# Mycolicibacterium smegmatis lprG (Lipoarabinomannan carrier protein LprG) [A0QWU8]

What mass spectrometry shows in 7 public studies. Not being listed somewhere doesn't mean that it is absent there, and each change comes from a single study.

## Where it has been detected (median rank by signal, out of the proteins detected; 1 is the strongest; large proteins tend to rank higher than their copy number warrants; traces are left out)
- cultured cells	#330 of 2800 (7 studies, 160 to 720)

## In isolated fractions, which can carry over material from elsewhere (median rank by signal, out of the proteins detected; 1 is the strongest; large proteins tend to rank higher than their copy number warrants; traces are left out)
- cultured cells, ribosomes	#59 of 3100 (1 study)

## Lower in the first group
- ΔaltRP deletion vs ΔaltRP complemented with the altRP operon, zinc-limited — cell lysates of Mycolicibacterium smegmatis mc2155 cultured in Sauton's medium without zinc supplementation — 1.8x (n=5)